# NNT (proton-translocating NAD(P)(+) transhydrogenase) in Equus caballus [A0A3Q2HVB4]

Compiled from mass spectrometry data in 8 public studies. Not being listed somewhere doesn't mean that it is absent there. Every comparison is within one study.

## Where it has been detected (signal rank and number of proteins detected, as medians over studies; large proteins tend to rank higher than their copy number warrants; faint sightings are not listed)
* right ventricle	#16 of 4600 (1 study)
* left ventricle	#86 of 3600 (2 studies, 14 to 160)
* right atrium	#110 of 3900 (2 studies, 18 to 210)
* left atrium	#130 of 3100 (3 studies, 14 to 190)
* myofibroblasts	#730 of 3200 (1 study)
* yolk sac fluid	#350 of 660 (1 study)
* articular cartilage	#1300 of 3000 (1 study)
* endometrium	#1100 of 2000 (1 study)
* deep digital flexor tendon	#1600 of 3900 (1 study)
* common digital extensor tendon	#1600 of 3800 (1 study)
* superficial digital flexor tendon	#2100 of 4600 (1 study)